# Proteome of Pseudomonas putida KT2440 strain HGL0496 on glucose minimal medium without isoprenol (rows 1–499 of 1999)

HGL0496 is one of several Pseudomonas putida KT2440 strains compared in a study that used adaptive laboratory evolution to raise tolerance to isoprenol, a jet-fuel precursor that the wild type can also consume. These are whole cells grown in M9 glucose medium with no isoprenol added.

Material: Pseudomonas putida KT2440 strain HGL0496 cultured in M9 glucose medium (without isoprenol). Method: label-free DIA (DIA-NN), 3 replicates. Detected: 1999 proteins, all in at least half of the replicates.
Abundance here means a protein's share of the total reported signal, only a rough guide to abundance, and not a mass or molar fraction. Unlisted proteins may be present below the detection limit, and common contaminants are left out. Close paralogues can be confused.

- tufB Elongation factor Tu-B  3.3%
- pedE Quinoprotein alcohol dehydrogenase PedE  1.5%
- groEL Chaperonin GroEL  1.1%
- acnB Aconitate hydratase B  1%
- tsaA Thioredoxin peroxidase  0.99%
- aldB-II Aldehyde dehydrogenase  0.93%
- fusA Elongation factor G 1  0.91%
- atpD ATP synthase subunit beta  0.88%
- rpoC DNA-directed RNA polymerase subunit beta'  0.81%
- maeB NADP-dependent malic enzyme  0.81%
- atpA ATP synthase subunit alpha  0.8%
- aceA Isocitrate lyase  0.76%
- rpoB DNA-directed RNA polymerase subunit beta  0.74%
- rpsA 30S ribosomal protein S1  0.74%
- aceE Pyruvate dehydrogenase E1 component  0.72%
- fliC Flagellin  0.71%
- idh Isocitrate dehydrogenase [NADP]  0.68%
- sucC Succinate--CoA ligase [ADP-forming] subunit beta  0.63%
- oprF Outer membrane porin F  0.58%
- rplA Large ribosomal subunit protein uL1  0.57%
- rplE Large ribosomal subunit protein uL5  0.55%
- sucD Succinate--CoA ligase [ADP-forming] subunit alpha  0.51%
- pnp Polyribonucleotide nucleotidyltransferase  0.49%
- dnaK Chaperone protein DnaK  0.48%
- oprD Basic-amino-acid specific porin OprD  0.47%
- tig Trigger factor  0.47%
- hupB DNA-binding protein HU-beta  0.46%
- rpsD Small ribosomal subunit protein uS4  0.44%
- rpsB Small ribosomal subunit protein uS2  0.43%
- arcA Arginine deiminase  0.43%
- edd Phosphogluconate dehydratase  0.43%
- rplB Large ribosomal subunit protein uL2  0.43%
- rpsG Small ribosomal subunit protein uS7  0.42%
- tsf Elongation factor Ts  0.39%
- gtsA Mannose/glucose ABC transporter, glucose-binding periplasmic protein  0.39%
- carB Carbamoyl phosphate synthase large chain  0.38%
- rpoA DNA-directed RNA polymerase subunit alpha  0.37%
- rplF Large ribosomal subunit protein uL6  0.37%
- lpdG Dihydrolipoyl dehydrogenase  0.36%
- sucA 2-oxoglutarate dehydrogenase E1 component  0.36%
- oadA  0.35%
- gltA Citrate synthase  0.35%
- arcB Ornithine carbamoyltransferase, catabolic  0.35%
- ppsA Phosphoenolpyruvate synthase  0.34%
- clpB Chaperone protein ClpB  0.34%
- gap-1  0.33%
- sucB Dihydrolipoyllysine-residue succinyltransferase component of 2-oxoglutarate dehydrogenase complex  0.33%
- sodB Superoxide dismutase [Fe]  0.32%
- rne Ribonuclease E  0.32%
- argG Argininosuccinate synthase  0.32%
- rplD Large ribosomal subunit protein uL4  0.32%
- gap-2  0.32%
- ilvC Ketol-acid reductoisomerase (NADP(+))  0.32%
- rplJ Large ribosomal subunit protein uL10  0.31%
- rpsJ Small ribosomal subunit protein uS10  0.31%
- gltB Glutamate synthase [NADPH] large chain  0.31%
- purL Phosphoribosylformylglycinamidine synthase  0.31%
- glnA Glutamine synthetase  0.31%
- aspS Aspartate--tRNA(Asp/Asn) ligase  0.31%
- rpsC Small ribosomal subunit protein uS3  0.3%
- rpsH Small ribosomal subunit protein uS8  0.3%
- cysI Sulphite reductase hemoprotein, beta subunit  0.3%
- acsA1 Acetyl-coenzyme A synthetase 1  0.29%
- pal Peptidoglycan-associated lipoprotein  0.29%
- nrdA Ribonucleoside-diphosphate reductase  0.29%
- valS Valine--tRNA ligase  0.28%
- efp Elongation factor P  0.28%
- sdhA Succinate dehydrogenase flavoprotein subunit  0.28%
- rplC Large ribosomal subunit protein uL3  0.28%
- ilvE Branched-chain-amino-acid aminotransferase  0.28%
- cysNC Sulfate adenylyltransferase subunit 1  0.27%
- htpG Chaperone protein HtpG  0.27%
- aceF Acetyltransferase component of pyruvate dehydrogenase complex  0.27%
- etfB Electron transfer flavoprotein subunit beta  0.27%
- zwfA Glucose-6-phosphate 1-dehydrogenase  0.26%
- PP_4870 Azurin  0.26%
- rplP Large ribosomal subunit protein uL16  0.26%
- eno Enolase  0.26%
- rplO Large ribosomal subunit protein uL15  0.26%
- rplU Large ribosomal subunit protein bL21  0.26%
- rpsQ Small ribosomal subunit protein uS17  0.26%
- pykA Pyruvate kinase  0.26%
- rplN Large ribosomal subunit protein uL14  0.26%
- gdhB NAD-specific glutamate dehydrogenase  0.26%
- etfA Electron transfer flavoprotein subunit alpha  0.25%
- spuD Spermidine/putrescine ABC transporter-periplasmic subunit  0.25%
- rplY Large ribosomal subunit protein bL25  0.25%
- rpsE Small ribosomal subunit protein uS5  0.25%
- ptxD Phosphonate dehydrogenase  0.24%
- PP_0897 Fumarate hydratase class I  0.24%
- pycA Biotin carboxylase  0.24%
- eda 2-dehydro-3-deoxy-phosphogluconate aldolase  0.24%
- serA D-3-phosphoglycerate dehydrogenase  0.23%
- guaA GMP synthase [glutamine-hydrolyzing]  0.23%
- ndk Nucleoside diphosphate kinase  0.23%
- alaS Alanine--tRNA ligase  0.23%
- infB Translation initiation factor IF-2  0.23%
- rpsI Small ribosomal subunit protein uS9  0.22%
- tyrB Aminotransferase  0.22%
- rpsF Small ribosomal subunit protein bS6  0.22%
- oprB-I Carbohydrate-selective porin  0.22%
- dps DNA-binding stress protein  0.22%
- leuS Leucine--tRNA ligase  0.22%
- lysS Lysine--tRNA ligase  0.22%
- rplI Large ribosomal subunit protein bL9  0.22%
- glyA2 Serine hydroxymethyltransferase 2  0.21%
- rplM Large ribosomal subunit protein uL13  0.21%
- gltI Glutamate / aspartate ABC transporter-periplasmic binding protein  0.21%
- fda  0.21%
- adk Adenylate kinase  0.21%
- rplL Large ribosomal subunit protein bL12  0.21%
- nusA Transcription termination/antitermination protein NusA  0.21%
- prlC oligopeptidase A  0.21%
- PP_1366 Transcriptional regulator MvaT, P16 subunit  0.2%
- hpf Ribosome hibernation promoting factor  0.2%
- nuoG NADH-quinone oxidoreductase subunit G  0.2%
- ettA Energy-dependent translational throttle protein EttA  0.2%
- pepA Probable cytosol aminopeptidase  0.2%
- rpsK Small ribosomal subunit protein uS11  0.2%
- ilvD Dihydroxy-acid dehydratase  0.19%
- proS Proline--tRNA ligase  0.19%
- PP_4473 Aspartate kinase  0.19%
- pgl 6-phosphogluconolactonase  0.19%
- yeaG Protein kinase  0.19%
- typA Large ribosomal subunit assembly factor BipA  0.19%
- PP_3443 Glyceraldehyde-3-phosphate dehydrogenase  0.19%
- rplX Large ribosomal subunit protein uL24  0.19%
- tktA Transketolase  0.19%
- atpG ATP synthase gamma chain  0.19%
- oprE Outer-membrane porin E  0.18%
- ftsZ Cell division protein FtsZ  0.18%
- rho Transcription termination factor Rho  0.18%
- braC  0.18%
- groES Co-chaperonin GroES  0.18%
- ileS Isoleucine--tRNA ligase  0.17%
- rplS Large ribosomal subunit protein bL19  0.17%
- pqqC Pyrroloquinoline-quinone synthase  0.17%
- thrC Threonine synthase  0.17%
- argH Argininosuccinate lyase  0.17%
- rpsS Small ribosomal subunit protein uS19  0.17%
- fliY Periplasmic cystine-binding protein  0.17%
- leuA 2-isopropylmalate synthase  0.17%
- purA Adenylosuccinate synthetase  0.17%
- cspA-II Nucleic acid cold-shock chaperone  0.16%
- amaC Aminotransferase  0.16%
- fabG 3-oxoacyl-[acyl-carrier-protein] reductase  0.16%
- oprI Major outer membrane lipoprotein  0.16%
- sdhB Succinate dehydrogenase iron-sulfur subunit  0.16%
- gtsD Mannose/glucose ABC transporter-ATP binding subunit  0.16%
- atpF ATP synthase subunit b  0.16%
- ridA Aminoacrylate/iminopropionate hydrolase/deaminase  0.16%
- ilvB  0.16%
- pedH Quinoprotein alcohol dehydrogenase PedH  0.16%
- bktB Beta-ketothiolase BktB  0.16%
- purH Bifunctional purine biosynthesis protein PurH  0.16%
- deaD ATP-dependent RNA helicase DeaD  0.16%
- purB Adenylosuccinate lyase  0.15%
- glcB Malate synthase G  0.15%
- clpX ATP-dependent Clp protease ATP-binding subunit ClpX  0.15%
- acpP Acyl carrier protein  0.15%
- trpB Tryptophan synthase beta chain  0.15%
- nuoC NADH-quinone oxidoreductase subunit C/D  0.15%
- PP_0985  0.15%
- secA Protein translocase subunit SecA  0.15%
- accC Biotin carboxylase  0.15%
- cynT Carbonic anhydrase  0.15%
- lon-II Lon protease  0.15%
- cysK Cysteine synthase  0.15%
- glyS Glycine--tRNA ligase beta subunit  0.15%
- PP_0680 endopeptidase La  0.15%
- gyrA DNA gyrase subunit A  0.14%
- argS Arginine--tRNA ligase  0.14%
- pgk Phosphoglycerate kinase  0.14%
- rpsR Small ribosomal subunit protein bS18  0.14%
- guaB Inosine-5'-monophosphate dehydrogenase  0.14%
- ahpC Alkyl hydroperoxide reductase C  0.14%
- ccoP-I Cbb3-type cytochrome c oxidase subunit  0.14%
- rplR Large ribosomal subunit protein uL18  0.14%
- rplQ Large ribosomal subunit protein bL17  0.14%
- rplT Large ribosomal subunit protein bL20  0.14%
- aldB-I Aldehyde dehydrogenase  0.14%
- lptB Lipopolysaccharide export system ATP-binding protein LptB  0.14%
- argT Lysine / arginine / ornithine ABC transporter-periplasmic binding protein  0.14%
- ccoO-I Cytochrome c oxidase subunit, cbb3-type  0.13%
- trx-2  0.13%
- mqo1 Probable malate:quinone oxidoreductase 1  0.13%
- thrS Threonine--tRNA ligase  0.13%
- rpsU Small ribosomal subunit protein bS21  0.13%
- capB Cold shock protein CapB  0.13%
- gmd GDP-mannose 4,6-dehydratase  0.13%
- rpsM Small ribosomal subunit protein uS13  0.13%
- gyrB DNA gyrase subunit B  0.13%
- pheT Phenylalanine--tRNA ligase beta subunit  0.13%
- pyrG CTP synthase  0.13%
- purF Amidophosphoribosyltransferase  0.13%
- pepN Aminopeptidase N  0.13%
- ppiB Peptidyl-prolyl cis-trans isomerase  0.13%
- tpx Thiol peroxidase  0.12%
- clpA ATP-dependent serine protease  0.12%
- rplK Large ribosomal subunit protein uL11  0.12%
- pydX dihydrouracil dehydrogenase (NAD(+))  0.12%
- rplW Large ribosomal subunit protein uL23  0.12%
- ptsP phosphoenolpyruvate--protein phosphotransferase  0.12%
- metG Methionine--tRNA ligase  0.12%
- dnaN Beta sliding clamp  0.12%
- gpmI 2,3-bisphosphoglycerate-independent phosphoglycerate mutase  0.12%
- fabV Enoyl-[acyl-carrier-protein] reductase [NADH]  0.12%
- argD Acetylornithine aminotransferase  0.12%
- tolB Tol-Pal system protein TolB  0.12%
- nuoF NADH-quinone oxidoreductase subunit F  0.12%
- hemN Coproporphyrinogen-III oxidase  0.12%
- prc Tail-specific protease prc  0.12%
- hom Homoserine dehydrogenase  0.12%
- dacA serine-type D-Ala-D-Ala carboxypeptidase  0.11%
- PP_1389 Oxaloacetate decarboxylase  0.11%
- rpoD RNA polymerase sigma factor RpoD  0.11%
- PP_2187 Universal stress protein family  0.11%
- rpsL Small ribosomal subunit protein uS12  0.11%
- PP_0913 Imelysin-like domain-containing protein  0.11%
- davD Glutarate-semialdehyde dehydrogenase  0.11%
- PP_2673 Pentapeptide repeat family protein  0.11%
- prs Ribose-phosphate pyrophosphokinase  0.11%
- pgm Phosphoglucomutase  0.11%
- aapJ  0.11%
- argC1 N-acetyl-gamma-glutamyl-phosphate reductase 1  0.11%
- PP_5392 Beta-propeller fold lactonase family protein  0.11%
- PP_0763 Medium-chain-fatty-acid CoA ligase  0.11%
- rpmB Large ribosomal subunit protein bL28  0.11%
- ppa Inorganic pyrophosphatase  0.11%
- accD Acetyl-coenzyme A carboxylase carboxyl transferase subunit beta  0.11%
- fpr  0.11%
- PP_2928 Saccharopine dehydrogenase  0.11%
- PP_2662 Porin domain-containing protein  0.11%
- hfq RNA-binding protein Hfq  0.1%
- dapA 4-hydroxy-tetrahydrodipicolinate synthase  0.1%
- kguE Epimerase  0.1%
- rpsN Small ribosomal subunit protein uS14  0.1%
- tufA Elongation factor Tu-A  0.1%
- petC Ubiquinol--cytochrome c reductase, cytochrome c1  0.1%
- aspA Aspartate ammonia-lyase  0.1%
- asd Aspartate-semialdehyde dehydrogenase  0.1%
- serS Serine--tRNA ligase  0.1%
- qor-I NADPH:quinone reductase  0.1%
- secB Protein-export protein SecB  0.1%
- PP_2310 Methyl-accepting chemotaxis transducer  0.099%
- ribH 6,7-dimethyl-8-ribityllumazine synthase  0.099%
- fabB 3-oxoacyl-[acyl-carrier-protein] synthase 1  0.099%
- bamB Outer membrane protein assembly factor BamB  0.098%
- carA Carbamoyl phosphate synthase small chain  0.097%
- pyrB Aspartate carbamoyltransferase catalytic subunit  0.096%
- pyrC Dihydroorotase  0.096%
- icd Isocitrate dehydrogenase [NADP]  0.096%
- ppiC-II Peptidyl-prolyl cis-trans isomerase C (Rotamase C)  0.096%
- purT Formate-dependent phosphoribosylglycinamide formyltransferase  0.095%
- rpsP Small ribosomal subunit protein bS16  0.095%
- purM Phosphoribosylformylglycinamidine cyclo-ligase  0.094%
- tyrS Tyrosine--tRNA ligase  0.094%
- PP_3383 Gluconate 2-dehydrogenase flavoprotein subunit  0.094%
- frr Ribosome-recycling factor  0.093%
- ppnP Pyrimidine/purine nucleoside phosphorylase  0.093%
- PP_2648 Universal stress protein family  0.092%
- pydA dihydrouracil dehydrogenase (NAD(+))  0.092%
- gltX Glutamate--tRNA ligase  0.092%
- PP_1238 Lipoprotein  0.092%
- secD Protein translocase subunit SecD  0.092%
- mreB Cell shape-determining protein MreB  0.091%
- hflC Protein HflC  0.091%
- sthA Soluble pyridine nucleotide transhydrogenase  0.091%
- serB Phosphoserine phosphatase  0.09%
- leuB 3-isopropylmalate dehydrogenase  0.09%
- PP_1325 Lipoprotein  0.09%
- PP_2084 Putative 4-hydroxy-4-methyl-2-oxoglutarate aldolase  0.089%
- pgi2 Glucose-6-phosphate isomerase 2  0.089%
- ompH  0.089%
- hisS Histidine--tRNA ligase  0.089%
- vacB  0.089%
- infC Translation initiation factor IF-3  0.089%
- nusG Transcription termination/antitermination protein NusG  0.088%
- rpmC Large ribosomal subunit protein uL29  0.088%
- PP_4867 Branched-chain amino acid ABC transporter, periplasmic amino acid-binding protein (BraC-like)  0.088%
- argB Acetylglutamate kinase  0.088%
- PP_4588 Oxidoreductase (Nitroreductase family)  0.088%
- ftsA Cell division protein FtsA  0.087%
- cysD Sulfate adenylyltransferase subunit 2  0.087%
- murA UDP-N-acetylglucosamine 1-carboxyvinyltransferase  0.087%
- nadE NH(3)-dependent NAD(+) synthetase  0.086%
- kguK 2-ketogluconokinase  0.086%
- leuC 3-isopropylmalate dehydratase large subunit  0.086%
- dapD 2,3,4,5-tetrahydropyridine-2,6-dicarboxylate N-succinyltransferase  0.086%
- PP_4684 Aminoglycoside phosphotransferase domain-containing protein  0.085%
- gdhA Glutamate dehydrogenase  0.085%
- ppk Polyphosphate kinase  0.085%
- ispG 4-hydroxy-3-methylbut-2-en-1-yl diphosphate synthase (flavodoxin)  0.085%
- dppA-III Dipeptide ABC transporter-periplasmic binding protein  0.085%
- bamA Outer membrane protein assembly factor BamA  0.084%
- nrdB Ribonucleoside-diphosphate reductase subunit beta  0.084%
- oprQ Outer-membrane porin D  0.084%
- sseA 3-mercaptopyruvate sulfurtransferase  0.084%
- hisD Histidinol dehydrogenase  0.084%
- PP_0753 Lipoprotein  0.083%
- rpsT Small ribosomal subunit protein bS20  0.083%
- thiC Phosphomethylpyrimidine synthase  0.082%
- gcvP1 Glycine dehydrogenase (decarboxylating) 1  0.082%
- davT 5-aminovalerate aminotransferase DavT  0.082%
- der GTPase Der  0.081%
- rplV Large ribosomal subunit protein uL22  0.081%
- amn AMP nucleosidase  0.081%
- hslU ATP-dependent protease ATPase subunit HslU  0.081%
- PP_5024 Amino acid ABC transporter, periplasmic amino acid-binding protein  0.081%
- aroA 3-phosphoshikimate 1-carboxyvinyltransferase  0.081%
- rdgC Recombination-associated protein RdgC  0.08%
- cysH Adenosine 5'-phosphosulfate reductase  0.079%
- ttgB Probable efflux pump membrane transporter TtgB  0.079%
- ftsH ATP-dependent zinc metalloprotease FtsH  0.078%
- trpS Tryptophan--tRNA ligase  0.078%
- fbp Fructose-1,6-bisphosphatase class 1  0.078%
- gatB Aspartyl/glutamyl-tRNA(Asn/Gln) amidotransferase subunit B  0.077%
- aroF-I Phospho-2-dehydro-3-deoxyheptonate aldolase  0.077%
- pqqB Coenzyme PQQ synthesis protein B  0.076%
- gltD Glutamate synthase (NADPH) beta subunit  0.076%
- PP_4203 Electron transfer flavoprotein-ubiquinone oxidoreductase  0.076%
- PP_3662 AMP nucleosidase  0.076%
- leuD 3-isopropylmalate dehydratase small subunit  0.076%
- surA Chaperone SurA  0.075%
- rapA RNA polymerase-associated protein RapA  0.075%
- algP Transcriptional regulatory protein AlgP  0.075%
- glnK Activator of NRII(GlnL/NtrB) phosphatase  0.075%
- tolC Agglutination protein  0.075%
- minD Septum site-determining protein MinD  0.074%
- purD Phosphoribosylamine--glycine ligase  0.073%
- PP_0235 Peroxidase  0.073%
- proA Gamma-glutamyl phosphate reductase  0.073%
- atpH ATP synthase subunit delta  0.073%
- trpA Tryptophan synthase alpha chain  0.072%
- cheW  0.072%
- cobW Protein CobW  0.072%
- serC Phosphoserine aminotransferase  0.072%
- iscS Cysteine desulfurase IscS  0.072%
- hisA 1-(5-phosphoribosyl)-5-[(5-phosphoribosylamino)methylideneamino] imidazole-4-carboxamide isomerase  0.071%
- gatA Glutamyl-tRNA(Gln) amidotransferase subunit A  0.071%
- PP_4260 FixH family protein  0.07%
- accB Biotin carboxyl carrier protein of acetyl-CoA carboxylase  0.07%
- cysP  0.069%
- rhlE ATP-dependent RNA helicase RhlE  0.069%
- fur Ferric uptake regulation protein  0.069%
- petA Ubiquinol-cytochrome c reductase iron-sulfur subunit  0.068%
- PP_4573 ATPase, AAA family  0.068%
- dksA RNA polymerase-binding transcription factor DksA  0.068%
- gcvT-I aminomethyltransferase  0.068%
- pmbA Regulatory protease  0.068%
- metK S-adenosylmethionine synthase  0.068%
- accA Acetyl-coenzyme A carboxylase carboxyl transferase subunit alpha  0.068%
- PP_2364 Peptidase M14 domain-containing protein  0.068%
- recA Protein RecA  0.068%
- purC Phosphoribosylaminoimidazole-succinocarboxamide synthase  0.068%
- coaD Phosphopantetheine adenylyltransferase  0.067%
- opgG Glucans biosynthesis protein G  0.067%
- katG Catalase-peroxidase  0.067%
- tal Transaldolase  0.067%
- oprH Outer membrane protein H1  0.067%
- PP_1780 Mannosyltransferase  0.067%
- PP_4981 UPF0312 protein PP_4981  0.066%
- glnE Bifunctional glutamine synthetase adenylyltransferase/adenylyl-removing enzyme  0.066%
- PP_4506 Putative NAD(P)H nitroreductase  0.065%
- PP_1776 Alginate biosynthesis protein AlgA  0.065%
- lpxC UDP-3-O-acyl-N-acetylglucosamine deacetylase  0.065%
- cysS Cysteine--tRNA ligase  0.065%
- hemL Glutamate-1-semialdehyde 2,1-aminomutase  0.065%
- clpP ATP-dependent Clp protease proteolytic subunit  0.065%
- PP_1157 Acetolactate synthase  0.064%
- gor Glutathione reductase  0.064%
- PP_4545 Beta-ketodecanoyl-(Acyl-carrier-protein) synthase  0.064%
- rpsO Small ribosomal subunit protein uS15  0.064%
- PP_4944 Carbamoyltransferase  0.064%
- glk Glucokinase  0.064%
- PP_2304 Periplasmic chaperone PpiD  0.063%
- artJ L-arginine ABC transporter-periplasmic binding subunit  0.063%
- glnS Glutamine--tRNA ligase  0.063%
- acnA-II aconitate hydratase  0.063%
- trpE Anthranilate synthase component 1  0.062%
- cyoA Ubiquinol oxidase subunit 2  0.062%
- rpmA Large ribosomal subunit protein bL27  0.062%
- PP_4798 Membrane-bound lytic murein transglycosylase  0.061%
- PP_0998 DUF5064 domain-containing protein  0.061%
- cheA Chemotaxis protein CheA  0.061%
- arcC Carbamate kinase  0.061%
- hflK Protein HflK  0.061%
- proB Glutamate 5-kinase  0.061%
- ppx Exopolyphosphatase  0.06%
- grpE Protein GrpE  0.06%
- putA Bifunctional protein PutA  0.06%
- glyQ Glycine--tRNA ligase alpha subunit  0.06%
- dcd dCTP deaminase  0.059%
- lptE LPS-assembly lipoprotein LptE  0.059%
- srmB ATP-dependent DEAD-box RNA helicase require for 50S ribosomal subunit biogenesis  0.059%
- potG  0.059%
- ansB Glutaminase-asparaginase  0.058%
- fklB-II Peptidyl-prolyl cis-trans isomerase  0.058%
- PP_1478 Xenobiotic reductase  0.058%
- PP_5077 SPOR domain-containing protein  0.058%
- rpmG Large ribosomal subunit protein bL33  0.057%
- atpC ATP synthase epsilon chain  0.057%
- zipA Cell division protein ZipA  0.056%
- secY Protein translocase subunit SecY  0.056%
- ilvN  0.056%
- rpmF Large ribosomal subunit protein bL32  0.056%
- spoT guanosine-3',5'-bis(diphosphate) 3'-diphosphatase  0.056%
- argJ Arginine biosynthesis bifunctional protein ArgJ  0.056%
- PP_0129 diguanylate cyclase  0.056%
- suhB Inositol-1-monophosphatase  0.056%
- hisZ ATP phosphoribosyltransferase regulatory subunit  0.055%
- PP_0596 Omega-amino acid--pyruvate aminotransferase  0.055%
- murE UDP-N-acetylmuramoyl-L-alanyl-D-glutamate--2,6-diaminopimelate ligase  0.055%
- PP_1291 PhoH family protein  0.055%
- rmlB  0.055%
- mfd Transcription-repair-coupling factor  0.055%
- nuoB NADH-quinone oxidoreductase subunit B  0.055%
- mqo2 Probable malate:quinone oxidoreductase 2  0.054%
- PP_0766 DUF1329 domain-containing protein  0.054%
- ffh Signal recognition particle protein  0.054%
- hemB Delta-aminolevulinic acid dehydratase  0.054%
- hisC Histidinol-phosphate aminotransferase  0.054%
- upp Uracil phosphoribosyltransferase  0.054%
- nadC Probable nicotinate-nucleotide pyrophosphorylase [carboxylating]  0.053%
- trxB Thioredoxin reductase  0.053%
- PP_2217 enoyl-CoA hydratase  0.053%
- dapB 4-hydroxy-tetrahydrodipicolinate reductase  0.053%
- alaC Aminotransferase  0.053%
- ycgR Flagellar brake protein YcgR  0.053%
- PP_1430 Probable periplasmic serine endoprotease DegP-like  0.052%
- lepA Elongation factor 4  0.052%
- speC ornithine decarboxylase  0.052%
- PP_3496 Endoribonuclease L-PSP  0.052%
- polA DNA polymerase I  0.052%
- fleQ Transcriptional regulator FleQ  0.051%
- ubiE Ubiquinone/menaquinone biosynthesis C-methyltransferase UbiE  0.051%
- ctpA Carboxy-terminal-processing protease  0.05%
- PP_3384 Gluconate 2-dehydrogenase gamma subunit  0.05%
- PP_0018 TIGR04255 family protein  0.05%
- trx-1  0.05%
- PP_3382 Gluconate 2-dehydrogenase cytochrome c subunit  0.05%
- thiG Thiazole synthase  0.05%
- aroB 3-dehydroquinate synthase  0.05%
- rpe Ribulose-phosphate 3-epimerase  0.05%
- galU UTP--glucose-1-phosphate uridylyltransferase  0.05%
- PP_4259 Iron-sulfur cluster-binding protein  0.05%
- PP_3593 Amino acid ABC transporter, periplasmic binding protein  0.049%
- PP_5112 Processin peptidase  0.049%
- cyoB Cytochrome bo(3) ubiquinol oxidase subunit 1  0.049%
- lysA-II Diaminopimelate decarboxylase  0.049%
- bfr  0.049%
- PP_0181 TIGR02647 family protein  0.049%
- braF  0.049%
- PP_3234 Heat shock protein, HSP20 family  0.049%
- dppA-IV Periplasmic dipeptide transport protein  0.048%
- ubiG Ubiquinone biosynthesis O-methyltransferase  0.048%
- argF Ornithine carbamoyltransferase  0.048%
- PP_2320 L,D-TPase catalytic domain-containing protein  0.048%
- speA Biosynthetic arginine decarboxylase  0.048%
- PP_5007 Polyhydroxyalkanoate granule-associated protein GA2  0.048%
- metH Methionine synthase  0.048%
- trpC Indole-3-glycerol phosphate synthase  0.048%
- fklB-I Peptidyl-prolyl cis-trans isomerase  0.048%
- pheS Phenylalanine--tRNA ligase alpha subunit  0.047%
- relA GTP pyrophosphokinase  0.047%
- ribAB-I 3,4-dihydroxy-2-butanone 4-phosphate synthase  0.047%
- parC DNA topoisomerase 4 subunit A  0.047%
- PP_1876 ATP/GTP-binding protein of the AAA+ family  0.047%
- metZ O-succinylhomoserine sulfhydrylase  0.047%
- hyuC N-carbamoyl-beta-alanine amidohydrolase/allantoine amidohydrolase 2  0.047%
- PP_3248 Dyp-type peroxidase family protein  0.047%
- hisG ATP phosphoribosyltransferase  0.046%
- fadD  0.046%
- PP_3904 Uncharacterized protein  0.045%
- gloA Lactoylglutathione lyase  0.045%
- murC UDP-N-acetylmuramate--L-alanine ligase  0.045%
- ychF Ribosome-binding ATPase YchF  0.045%
- topA DNA topoisomerase 1  0.045%
- uup ATP-binding protein Uup  0.045%
- mmsA-I methylmalonate-semialdehyde dehydrogenase (CoA acylating)  0.045%
- parE DNA topoisomerase 4 subunit B  0.045%
- greA Transcription elongation factor GreA  0.045%
- pheA Bifunctional chorismate mutase/prephenate dehydratase  0.045%
- hupN DNA-binding protein HU, form N  0.045%
- PP_1756 DUF2059 domain-containing protein  0.044%
- msrA Peptide methionine sulfoxide reductase MsrA  0.044%
- uvrA UvrABC system protein A  0.044%
- amgK N-acetylmuramate/N-acetylglucosamine kinase  0.044%
- plpB NLPA lipoprotein  0.044%
- PP_0287 AsmA domain-containing protein  0.044%
- bamD Outer membrane protein assembly factor BamD  0.044%
- pepP Xaa-Pro aminopeptidase  0.043%
- ndh NADH dehydrogenase  0.043%
- PP_1347 Glutathione S-transferase family protein  0.043%
- proI Pyrroline-5-carboxylate reductase  0.043%
- PP_0750 Aminopeptidase  0.043%
- cmk Cytidylate kinase  0.043%
- mpl UDP-N-acetylmuramate--L-alanyl-gamma-D-glutamyl-meso-2,6-diaminoheptandioate ligase  0.042%
- rpoN RNA polymerase sigma-54 factor  0.042%

Besides translation and central-metabolism proteins, the PQQ-dependent alcohol dehydrogenase PedE and the aldehyde dehydrogenase AldB-II rank near the top. Both act in the oxidation of alcohols to acids. Isocitrate lyase of the glyoxylate shunt is also abundant.